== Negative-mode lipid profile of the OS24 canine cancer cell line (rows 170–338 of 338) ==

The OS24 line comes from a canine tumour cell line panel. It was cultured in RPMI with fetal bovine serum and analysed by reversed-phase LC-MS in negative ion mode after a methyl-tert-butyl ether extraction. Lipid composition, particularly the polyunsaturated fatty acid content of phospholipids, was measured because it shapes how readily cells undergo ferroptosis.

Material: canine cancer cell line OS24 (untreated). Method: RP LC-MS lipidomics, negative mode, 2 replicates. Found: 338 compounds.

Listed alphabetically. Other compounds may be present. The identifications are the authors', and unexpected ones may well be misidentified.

PE 16:1_20:5; PE 16:1_22:5; PE 16:1_22:6; PE 17:0_18:0; PE 17:0_20:3; PE 17:0_20:4; PE 17:1_18:1; PE 18:0_18:1; PE 18:0_18:2; PE 18:0_20:1; PE 18:0_20:2; PE 18:0_20:4; PE 18:0_20:5; PE 18:0_22:4.
PE 18:0_22:5; PE 18:0_22:6; PE 18:0_24:4; PE 18:0_24:5 (tentative); PE 18:0_24:6 (tentative); PE 18:1/18:1; PE 18:1_18:2; PE 18:1_19:0; PE 18:1_20:1; PE 18:1_20:4; PE 18:1_20:5; PE 18:1_22:0; PE 18:1_22:1; PE 18:1_22:6.
PE 18:1_24:0; PE 18:1_24:1; PE 18:2_24:0; PE 18:2_24:1; PE 19:0_20:2; PE 20:0_20:4; PE 20:2_22:2; PE 20:3_24:0; PE 20:4_22:0; PE 20:4_24:0; PE 20:4_24:1; PE 22:4_24:0; PE 22:6_24:0; PE O-16:0/18:1.
PE O-16:0/20:2; PE O-16:1/16:0; PE O-16:1/16:1; PE O-16:1/18:1; PE O-18:0/16:0; PE O-18:0/20:2; PE O-18:0/20:3; PE O-18:0/22:2; PE O-18:1/16:0; PE O-18:1/18:1; PE O-18:1/20:0; PE O-18:1/20:1; PE O-18:1/20:2; PE O-18:1/22:0.
PE O-18:1/22:1; PE O-18:1/22:2; PE O-18:1/22:4; PE O-20:1/16:0; PE O-20:1/22:4; PE O-22:1/20:4; PE P-16:0/17:1; PE P-16:0/20:4; PE P-16:0/20:5; PE P-16:0/22:4; PE P-16:1/20:4; PE P-18:0/17:0; PE P-18:0/17:1; PE P-18:0/19:1.
PE P-18:0/20:4; PE P-18:0/20:5; PE P-18:0/22:5; PE P-18:1/16:1; PE P-18:1/18:1; PE P-18:1/18:2; PE P-18:1/20:2; PE P-18:1/20:4; PE P-18:1/20:5; PE P-18:1/22:2; PE P-18:1/22:4; PE P-18:1/22:5; PE P-18:1/22:6; PE P-20:0/20:4.
PE P-20:0/22:6; PE P-20:1/22:1; PE P-20:1/22:2; PE P-20:1/22:5; PE P-22:1/20:4; PG 14:0_18:1; PG 15:0_18:1; PG 16:0/16:0; PG 16:0_18:1; PG 16:0_20:4; PG 16:0_22:6; PG 16:1_22:6; PG 17:0_18:1; PG 18:1/18:1.
PG 18:1_18:2; PG 18:1_22:5; PG 18:2_22:6; PG 20:3_22:6; PG 20:4_22:6; PG 20:5_22:6: seen in 1 of 2; PG 22:6_22:6; PI 14:1_18:0; PI 16:0_18:1; PI 16:0_20:4; PI 16:0_22:6; PI 16:0_24:4; PI 16:1_16:1; PI 16:1_18:1.
PI 16:1_20:4; PI 17:0_20:4; PI 17:1_20:4; PI 18:0_18:1; PI 18:0_18:2; PI 18:0_20:4; PI 18:0_22:4; PI 18:0_22:6; PI 18:1_18:1; PI 18:1_20:2; PI 18:1_20:3; PI 18:1_20:4; PI 18:1_20:5; PI 18:1_22:5.
PI 18:1_22:6; PI 20:4_20:4; PI O-18:1_20:4; PS 16:0_16:0; PS 16:0_16:1; PS 16:0_18:0; PS 16:0_20:3; PS 16:0_20:4; PS 16:1_17:0: seen in 1 of 2; PS 16:1_18:1; PS 16:1_19:1; PS 17:1_18:0; PS 18:0_18:1; PS 18:0_20:1.
PS 18:0_20:2; PS 18:0_20:3; PS 18:0_22:4; PS 18:0_24:6; PS 18:1_18:1; PS 18:1_18:2; PS 18:1_18:4; PS 18:1_19:1; PS 18:1_20:4; PS 18:1_22:0; PS 18:1_22:1; PS 18:1_24:0; PS 18:1_24:1; PS 18:2_20:3.
PS 19:1_20:4 (tentative); PS 20:1_20:2; PS 20:3_20:3; PS 20:3_20:4; PS 20:3_22:5; PS 20:3_22:6; PS 20:4_24:1; PS O-16:1_20:4; PS O-18:1_16:1; PS O-18:1_18:1; PS O-18:1_20:4; PS P-18:1_16:1; PS P-18:1_18:1; PS P-18:1_20:4: seen in 1 of 2.
Stearic acid.